## hflX – GTPase HflX in Clostridioides difficile

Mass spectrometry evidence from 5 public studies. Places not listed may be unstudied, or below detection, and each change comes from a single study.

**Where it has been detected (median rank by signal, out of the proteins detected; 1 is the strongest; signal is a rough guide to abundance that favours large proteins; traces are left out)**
* cultured cells (Clostridioides difficile with Agathobacter rectalis); rank 610 of 1700 (1 study)
* cultured cells; rank 760 of 1600 (3 studies, 580 to 780)

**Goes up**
* co-culture with Bifidobacterium longum (separated by transwell membrane, 10 h) vs monoculture — Clostridioides difficile ATCC 9689 cells grown in RCM medium in a transwell bottom chamber — 3.3-fold (n=4)
* spores vs vegetative cells — spores of Clostridioides difficile 630 vs vegetative cells of Clostridioides difficile 630 grown in culture — 3.2-fold (n=3)